# DNA oxidative demethylase ALKBH2 (ALKBH2), Homo sapiens

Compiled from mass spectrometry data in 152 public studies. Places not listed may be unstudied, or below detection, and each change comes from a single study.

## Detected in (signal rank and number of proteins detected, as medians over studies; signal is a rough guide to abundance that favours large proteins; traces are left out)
- OPM-2 cells	no. 1200 of 8100 (1 study)
- LP-1 cells	no. 1800 of 8100 (1 study)
- RCC4 cells	no. 2300 of 6300 (1 study)
- MD55A3 cells	no. 3000 of 7700 (1 study)
- 1321N1 cells	no. 3700 of 11000 (1 study)
- PC-3 cells	no. 3200 of 8300 (2 studies, 2400 to 4000)
- NCI-H660 cells	no. 3500 of 9500 (1 study)
- K029A cells	no. 3000 of 6600 (1 study)
- KCNR cells	no. 3500 of 8700 (1 study)
- SD-1 cells	no. 2900 of 5700 (1 study)
- HEL92.1.7 cells	no. 2900 of 5800 (1 study)
- RS4;11 cells	no. 2900 of 5800 (1 study)
- HL-60 cells	no. 2900 of 5700 (1 study)
- OCI-AML2 cells	no. 3100 of 6100 (1 study)
- T-REx-293 cells	no. 3700 of 8900 (1 study)
- OCI-AML5 cells	no. 3000 of 5900 (1 study)
- NB4 cells	no. 3100 of 6000 (1 study)
- LNCaP cells	no. 3600 of 7800 (2 studies, 3300 to 3800)
- KG-1a cells	no. 3100 of 6000 (1 study)
- SK-N-BE(2) cells (Homo sapiens with Human alphaherpesvirus 3)	no. 3000 of 5600 (1 study)
- SK-N-BE(2) cells	no. 3200 of 5600 (1 study)
- IGROV1 cells	no. 3100 of 5200 (1 study)
- UT-7 cells	no. 3400 of 5900 (1 study)
- U-937 cells	no. 3300 of 5800 (1 study)
- glioma stem cells	no. 3700 of 7000 (1 study)
- MV4-11 cells	no. 3500 of 6000 (1 study)
- OVSAHO cells	no. 3200 of 5000 (1 study)
- SIG-M5 cells	no. 3500 of 5800 (1 study)
- A2780 cells	no. 3700 of 6300 (2 studies, 3100 to 4200)
- SH-SY5Y cells	no. 4400 of 9000 (6 studies, 3200 to 6500)
- Kasumi-1 cells	no. 3600 of 5900 (1 study)
- PLB-985 cells	no. 3700 of 5900 (1 study)
- MAST109 cells	no. 4500 of 8700 (1 study)
- HepG2 cells	no. 4400 of 8200 (5 studies, 1600 to 6400)
- KM12L4a cells	no. 3700 of 5600 (1 study)
- CD4+ T cells	no. 4400 of 7700 (1 study)
- A549 cells (Homo sapiens with Influenza A virus)	no. 4600 of 8600 (1 study)
- PSN1 cells	no. 4700 of 8900 (1 study)
- A549 cells (Homo sapiens with Simian adenovirus Y25 with Severe acute respiratory syndrome coronavirus 2)	no. 4000 of 6400 (1 study)
- A375 cells	no. 4500 of 8000 (4 studies, 3300 to 5300)
- HEK293T cells	no. 4500 of 8000 (10 studies, middle half 4000 to 4700)
- Ramos cells	no. 3800 of 5700 (2 studies, 3000 to 4500)
- pluripotent stem cells	no. 3800 of 5600 (1 study)
- SUM159PT cells	no. 4300 of 7200 (1 study)
- HEK293 cells	no. 4500 of 7700 (15 studies, middle half 3400 to 4500)
- SET-2 cells	no. 3900 of 5900 (1 study)
- embryonic stem cells	no. 4900 of 9000 (1 study)
- cancer cell lines	no. 4400 of 7300 (1 study)
- ovarian tumor	no. 4900 of 8900 (1 study)
- HCT116 cells	no. 4900 of 8700 (5 studies, 3700 to 5400)
- induced pluripotent stem cells	no. 4900 of 8800 (2 studies, 4000 to 5700)
- SK-MEL-28 cells	no. 5400 of 11000 (1 study)
- MEG-01 cells	no. 4500 of 7400 (1 study)
- Jurkat cells	no. 4500 of 7500 (5 studies, 2400 to 6100)
- Mast97 cells	no. 4900 of 8700 (1 study)
- BLM cells	no. 4700 of 7700 (1 study)
- A549 cells	no. 4500 of 7000 (6 studies, 3300 to 5400)
- VCaP cells	no. 4500 of 7100 (1 study)
- NALM-6 cells	no. 4900 of 8100 (1 study)
- SK-MEL-2 cells	no. 4400 of 6600 (1 study)
- OVCAR-8 cells	no. 4400 of 6600 (1 study)
- H441 cells	no. 4700 of 7600 (1 study)
- MCF-7 cells	no. 4800 of 7900 (6 studies, 3700 to 6100)
- HT-1080 cells	no. 5000 of 8500 (2 studies, 4800 to 5300)
- cervical squamous cell carcinoma cells	no. 4400 of 6300 (1 study)
- HAP1 cells	no. 4700 of 7200 (7 studies, 3400 to 6300)
- Flp-In T-REx 293 cells	no. 5100 of 8300 (1 study)
- iPSC-derived dopaminergic neurons	no. 5200 of 8800 (1 study)
- K562 cells	no. 4800 of 7400 (6 studies, 4300 to 5200)
- cultured breast cell line	no. 4700 of 6900 (1 study)
- lymphoma cell lines	no. 5500 of 9100 (1 study)
- PANC-1 cells	no. 5200 of 8200 (2 studies, 5100 to 5300)
- iPSC-derived cardiomyocytes	no. 6000 of 11000 (1 study)
- NCI-H2030 cells	no. 5100 of 7900 (1 study)
- Huh7 cells	no. 5500 of 9000 (2 studies, 3600 to 7400)
- embryoid bodies	no. 5700 of 9500 (1 study)
- BT-549 cells	no. 5100 of 7500 (1 study)
- LS180 cells	no. 6200 of 11000 (1 study)
- MEL202 R625G-DEG cells	no. 5300 of 7900 (1 study)
- HEK293 Flp-In cells	no. 5500 of 8400 (1 study)
- MDA-MB-231 cells	no. 5300 of 7700 (1 study)
- SK-MEL-147 cells	no. 5400 of 8000 (1 study)
- melanoma cells	no. 5200 of 7400 (1 study)
- trophectoderm-like cells	no. 5700 of 8600 (1 study)
- mobilized peripheral blood CD34+ cells	no. 5800 of 8300 (1 study)
- MDA-MB-468 cells	no. 6700 of 11000 (1 study)
- D283 Med cells	no. 6300 of 9600 (1 study)
- Merkel cell carcinoma xenograft tumor (Homo sapiens with Mus musculus)	no. 6900 of 11000 (1 study)

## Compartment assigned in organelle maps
- nucleus	U2OS cells, NCI-H1568 cells, NCI-H1975 cells, NCI-H2009 cells, Flp-In 293 cells, HEK293 cells, CFBE41o- cells
- high-density nucleosol, including ribosome	HCC827 cells, MCF7 cells, NCI-H322 cells, U251 cells

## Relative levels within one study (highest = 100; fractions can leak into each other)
- prostate cancer cell lines 100, autonomic ganglia cancer cell lines 91, bone cancer cell lines 78, biliary tract cancer cell lines 77, down to upper aerodigestive tract cancer cell lines 30
- LCC2 cells 100, HCC1569 cells 84, SK-BR-3 cells 62, BT-549 cells 58, down to HCC1187 cells 40
- CAL-51 cells 100, HCC1143 cells 69, HCC38 cells 63, MCF7 cells 57, down to SUM149PT cells 39
- HCC1599 cells 100, HCC2157 cells 96, MDA-MB-468 cells 82, MDA-MB-453 cells 76, down to MDA-MB-231 cells 44
- A3 cells 100, Jurkat cells 92, TANOUE cells 85, MN-60 cells 74, down to COG-LL-394h cells 16

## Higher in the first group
- thalidomide-degrader-resistant vs parental — human A1847 ovarian cancer cells — 1.9x (n=4)
- DZNep vs vehicle, mock-infected — human A549-ACE2 cells — 1.7x (n=4)
- alpha variant SARS-CoV-2 (7 days) vs not infected — human Calu-3 lung adenocarcinoma cells — 1.3x (n=3)
- hypoxia (1% O2, 1 week) vs normoxia (21% O2) — human HEK293 wild-type cells — 1.5x (n=3)
- HBO1 overexpression vs empty vector — human HEK293T cells — quantified only in HBO1 overexpression (n=3)
- day 4 of differentiation vs day 0 iPSCs — human Ff-I01 iPSCs differentiated into hepatocyte-like cells in 2D culture — 1.6x (n=2)
- chronic BRAF-inhibitor resistant vs parental, both DMSO-treated — human K029A melanoma cells — 1.4x (n=3)
- pitavastatin plus GGPP vs pitavastatin alone, in BRAF-inhibitor resistant cells — human K029A melanoma cells — 1.5x (n=3)
- squamous cell carcinoma vs adenocarcinoma — early-stage non-small cell lung cancer tumours — 1.4x (n=32)
- large cell carcinoma vs adenocarcinoma — early-stage non-small cell lung cancer tumours — 1.4x (n=22)
- large cell neuroendocrine carcinoma vs adenocarcinoma — early-stage non-small cell lung cancer tumours — 2.4x (n=10)

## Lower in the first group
- CR-1-31-B (10 nM, 36 h) vs DMSO — human A375 melanoma cells — 2.2x (n=4)
- gefitinib (48 h) vs untreated, both with control siRNA — human A431 epidermoid carcinoma cells — 1.4x (n=3)
- bleomycin (60 ug/mL, 72 h) vs DMSO control — human A549 lung adenocarcinoma cells — 3.9x (n=5)
- gefitinib-resistant HCC827/GR vs parental HCC827 — human HCC827 lung adenocarcinoma cells — 2.4x (n=3)
- AOX expression in COX6B1 knockout vs COX6B1 knockout — human HEK293 cells — 2.3x (n=3)
- ATP5F1B knockout vs wild type — human HEK293 cells — 1.9x (n=3)
- chronic heat stress 39 °C for 4 days vs 37 °C, Hsp90α knockout — human HEK293T cells — 1.7x (n=3)
- chronic heat stress 39 °C for 4 days vs 37 °C, Hsp90β knockout — human HEK293T cells — 1.7x (n=3)
- MARCHF6 knockout vs non-targeting control — human HEK293T cells — 1.4x (n=3)
- PHD2 and GSTP1 double knockout vs control — human HT29 colorectal cancer cells — 1.6x (n=3)
- serum starvation (0.01% FBS, 1 day) vs complete medium — proliferative early-passage human IMR90 lung fibroblasts — 2.1x (n=3)
- replicative senescence vs proliferative cells — human IMR90 lung fibroblasts — 2x (n=4)
- replicative senescence vs proliferative, both treated with 8 uM Bortezomib for 4 h — human IMR90 lung fibroblasts — 1.7x (n=4)
- day 1 vs day 0 of neuronal differentiation — H9 human embryonic stem cells differentiating into induced neurons by NGN2 induction — 1.4x (n=2)
- day 8 vs day 0 of neuronal differentiation — H9 human embryonic stem cells differentiating into induced neurons by NGN2 induction — 1.7x (n=2)
- day 10 vs day 0 of neuronal differentiation — H9 human embryonic stem cells differentiating into induced neurons by NGN2 induction — 2x (n=2)
- day 12 vs day 0 of neuronal differentiation — H9 human embryonic stem cells differentiating into induced neurons by NGN2 induction — 1.4x (n=2)
- day 14 of neuronal induction vs undifferentiated iPSCs — human iPSC-derived cells carrying doxycycline-inducible NGN2, cultured feeder-free — quantified only in iPSC (n=3)
- day 7 of neuronal differentiation vs undifferentiated iPSCs — human KOLF2.1J iPSCs differentiated into neurons in culture — 1.7x (n=5)
- day 21 of neuronal differentiation vs undifferentiated iPSCs — human KOLF2.1J iPSCs differentiated into neurons in culture — 5.7x (n=5)
- RNF19B activation vs non-targeting control, both after CTL019 CAR-T cells — human JeKo-1 mantle cell lymphoma cells with CRISPR activation — 1.7x (n=3)
- activation for 6 h vs unstimulated — human Jurkat T cells — 1.8x (n=3)
- pitavastatin (24 h) vs DMSO, in BRAF-inhibitor resistant cells — human K029A melanoma cells — 1.5x (n=3)
- pitavastatin (24 h) vs DMSO, in LacZ-expressing cells — chronically BRAF-inhibitor adapted human K029A melanoma cells — 1.5x (n=3)
- ATP6V1E1 knockdown vs non-targeting control — lysosomes isolated by Lyso-IP from human K562 CRISPRi cells (total lysosomal extract) — 1.9x (n=3)
- 10 nM R1881 vs ethanol vehicle — human LNCaP cells grown in charcoal-stripped serum medium — 3.4x (n=3)
- compound T (48 h) vs DMSO — human LNCaP cells — 1.9x (n=3)
- tamoxifen-resistant (TAMR) vs parental, both serum-starved and unstimulated — human MCF7 breast cancer cells — 2.3x (n=3)
- palbociclib (7 days) vs DMSO, in serum-containing medium — human MDA-MB-231 breast cancer cells — 4.6x (n=2)
- palbociclib (7 days) vs DMSO, serum-free medium for the last 24 h — human MDA-MB-231 breast cancer cells — 3.7x (n=3)
- radioresistant vs parental (radiosensitive) — human MDA-MB-231 triple-negative breast cancer cells — 2.1x (n=3)
- doxycycline-induced EWSR1-FLI1 knockdown vs untreated — human MHH-ES-1 Ewing sarcoma cells with doxycycline-inducible EWSR1-FLI1 shRNA — 2.2x (n=3)
- ALKAL2 with lorlatinib vs ALKAL2 alone, 24 h — human NB1 neuroblastoma cells — 1.5x (n=2)
- doxycycline-induced CDS2 knockout vs DMSO vehicle — human OMM2.5 uveal melanoma cells expressing Cas9 with a doxycycline-inducible CDS2 sgRNA — 1.3x (n=3)
- MEK inhibitor (72 h) vs DMSO — human high-grade serous ovarian cancer cells — quantified only in DMSO (n=3)
- RMC-7977 (168 h) vs DMSO — human PANC-1 pancreatic cancer cells — 1.7x (n=3)
- compound T (48 h) vs DMSO — human PC3 cells — 1.7x (n=3)
- day 3 vs day 0 of neuronal induction, 2D culture — human ReNcell neural stem cells differentiated into neurons — 2.3x (n=2)
- day 8 vs day 0 of neuronal induction, 2D culture — human ReNcell neural stem cells differentiated into neurons — 2.7x (n=2)
- day 18 vs day 0 of neuronal induction, 2D culture — human ReNcell neural stem cells differentiated into neurons — 2.7x (n=2)
- day 3 vs day 0 of neuronal induction, 3D culture — human ReNcell neural stem cells differentiated into neurons — 1.9x (n=2); this study has 2 more such comparisons
- differentiated vs undifferentiated, wild type — human SH-SY5Y neuroblastoma cells — 4.1x (n=3)
- heterozygous USP7 knockout vs wild type, undifferentiated — human SH-SY5Y neuroblastoma cells — 1.7x (n=3)
- FT671 vs DMSO, undifferentiated — human SH-SY5Y neuroblastoma cells — 2x (n=3)
- differentiation for 10 days vs undifferentiated, wild type — human SH-SY5Y neuroblastoma cells — 2.8x (n=3)
- doxycycline-induced EWSR1-FLI1 knockdown vs untreated — human SK-ES-1 Ewing sarcoma cells with doxycycline-inducible EWSR1-FLI1 shRNA — 2.1x (n=3)
- 2% DMSO vs N2B27 medium without DMSO — human naive pluripotent stem cells differentiated in 2D culture toward trophectoderm — 1.9x
- 1 nM R1881 for 28 h vs DMSO — human VCaP prostate cancer cells after 2 days in hormone-deprived medium — 1.8x (n=3)

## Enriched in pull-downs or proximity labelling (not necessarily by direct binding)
- nucleosome pull-down vs empty beads — streptavidin-bead pull-downs from human HEK293T cell lysate — 12x (n=3)
- chromatosome (unmodified H1.2) pull-down vs empty beads — streptavidin-bead pull-downs from human HEK293T cell lysate — 8.2x (n=3)
- Flag-YTHDC1 pull-down vs empty vector pull-down — anti-FLAG pull-downs from human HEK293T cells — quantified only in YTHDC1 WT (n=3)
- TurboID-Δ40p53α pull-down vs TurboID alone — streptavidin pull-downs from human U2OS Flp-In T-REx cells expressing TurboID fusions, induced with tetracycline for 24 h — quantified only in Δ40p53α (n=3)

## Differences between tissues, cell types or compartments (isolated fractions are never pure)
- nucleus vs cytosol, resting cells — Homo sapiens CD4+ T cells — 2.6x higher (n=3)
- foreskin fibroblasts vs H9 embryonic stem cells — Homo sapiens — 1.9x lower (n=3)